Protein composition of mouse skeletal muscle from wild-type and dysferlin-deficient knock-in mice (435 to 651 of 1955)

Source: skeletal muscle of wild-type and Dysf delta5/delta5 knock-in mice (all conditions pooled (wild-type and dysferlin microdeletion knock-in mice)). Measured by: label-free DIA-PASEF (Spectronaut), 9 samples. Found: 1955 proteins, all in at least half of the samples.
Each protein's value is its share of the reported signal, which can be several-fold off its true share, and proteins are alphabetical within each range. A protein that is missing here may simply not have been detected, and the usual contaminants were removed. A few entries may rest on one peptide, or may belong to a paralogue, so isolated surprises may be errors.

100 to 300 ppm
  Arl6ip5
  Arrdc3
  Fitm2
  Glul
  Impa1
  Lamb1
  Lamb2
  Pafah1b1
  Ppp2cb
  Ppp2r1a
  Rpl8
  Sfn
  Sgcd
  Txnrd1

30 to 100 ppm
  Abcb6
  Abcb8
  Acad10
  Acad9
  Acly
  Acot13
  Acot2
  Actr1a
  Adipoq
  Agpat3
  Ahsg
  Aldh1l1
  Aldh3b2
  Anxa11
  Anxa5
  Ap2m1
  Apobec2
  Apoh
  Apoo
  Arf3/Arf1
  Arhgdia
  Aspn
  Atp2a2
  Atp5f1d
  Atp5f1e
  Atp5if1
  Atp5me
  Atp5pd
  Atp6v1a
  Bag3
  Bcap31
  Bckdhb
  Bckdk
  Blmh
  Ca2
  Cacng1
  Calu
  Cand2
  Cap1
  Capn1
  Carnmt1
  Cavin2
  Cavin4
  Cct4
  Cdh13
  Cept1
  Cops2
  Coq9
  Cox5a
  Cox7c
  Cse1l
  Ctsb
  Ddb1
  Dmd
  Dpysl2
  Dync1h1
  Echs1
  Ehd1
  Eif5a
  Elob
  Emc1
  Eprs1
  Fasn
  Fbn1
  Fgb
  Fkbp1a
  Fth1
  Fxr1
  Fxyd1
  Gars1
  Glo1
  Gna11
  Gnai2
  Gnas
  Gpt
  Grhpr
  Hibadh
  Hint1
  Hsd17b8
  Hsp90aa1
  Hspa1b/Hspa1a
  Iars2
  Ighm
  Inmt
  Insrr
  Itgb1
  L3mbtl3
  Lama4
  Lamp1
  Lap3
  Lmnb1
  Lta4h
  Lyz1
  Macrod1
  Maob
  Mapk1
  Mccc1
  Mgst3
  Mlec
  Mtarc2
  Myh11
  Myl4
  Nap1l4
  Ndufa11
  Ndufa13
  Ndufb10
  Ndufb11
  Ndufb5
  Ndufb9
  Nipsnap2
  Npm1
  Nras
  Oat
  Pabpc1
  Padi2
  Pbxip1
  Pdhx
  Pdia6
  Pdk2
  Pdpr
  Pgd
  Phb2
  Phka1
  Phpt1
  Pi4ka
  Pir
  Por
  Ppp1cb
  Ppp1r3a
  Ppp3ca
  Prelp
  Prkar2a
  Prps1
  Prr33
  Psma1
  Psma3
  Psmb1
  Psmb5
  Psmc1
  Psmc5
  Ptma
  Ptpro
  Pura
  Pzp
  Rab11b
  Rab18
  Rab5c
  Rala
  Rpl12
  Rpl19
  Rpl23
  Rpl28
  Rpl32
  Rpl36a
  Rpl3l
  Rpl9
  Rps11
  Rps18
  Rps19
  Rps20
  Rps23
  Rps5
  Rpsa
  S100a6
  Sacm1l
  Sccpdh
  Scrn3
  Sec61a2
  Selenbp1
  Serpina1a/Serpina1c
  Serpina1d
  Serpina3k
  Serpina3m
  Slc16a3
  Slc25a1
  Slc27a1
  Sntb1
  Speg
  Srsf2
  Ssr1
  St13
  Stbd1
  Stim1
  Synm
  Synpo
  Synpo2l
  Tgm2
  Thbs4
  Tkt
  Tmed9
  Tmem182
  Tmem33
  Tmem38b
  Tuba8
  Ube2n
  Unc45b
  Uqcrb
  Usp5
  Vapa
  Vat1
  Vps13c
  Ybx3
  Zmpste24